## ape4 (Aspartyl aminopeptidase 1) in Schizosaccharomyces pombe

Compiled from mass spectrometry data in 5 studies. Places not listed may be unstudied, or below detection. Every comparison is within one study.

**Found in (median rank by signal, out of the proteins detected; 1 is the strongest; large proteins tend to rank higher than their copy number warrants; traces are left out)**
- cultured cells; rank 1000 of 2400 (3 studies, 750 to 1000)

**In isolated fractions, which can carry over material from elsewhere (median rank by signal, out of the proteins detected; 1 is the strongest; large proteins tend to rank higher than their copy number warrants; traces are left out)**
- cultured cells, culture medium; rank 480 of 2800 (1 study)

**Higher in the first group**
- thiamine (4 h, slp1 repression) vs 0 h, in fission yeast p41-nmt1:slp1 cells grown in EMM: 1.5× (n=4)
- thiamine (5 h, slp1 repression) vs 0 h, in fission yeast p41-nmt1:slp1 cells grown in EMM: 1.7× (n=4)
- thiamine (6 h, slp1 repression) vs 0 h, in fission yeast p41-nmt1:slp1 cells grown in EMM: 1.6× (n=4)
- phosphate-free medium for 4 h vs before starvation, in Schizosaccharomyces pombe whole-cell lysates: 1.4×
- phosphate-free medium for 8 h vs before starvation, in Schizosaccharomyces pombe whole-cell lysates: 2.1×
- phosphate-free medium for 12 h vs before starvation, in Schizosaccharomyces pombe whole-cell lysates: 2.6×
- phosphate-free medium for 24 h vs before starvation, in Schizosaccharomyces pombe whole-cell lysates: 3.7×
- phosphate starvation for 12 h vs phosphate-replete medium, in culture medium of Schizosaccharomyces pombe cells grown in defined synthetic medium for 12 h: 2.2× (n=3)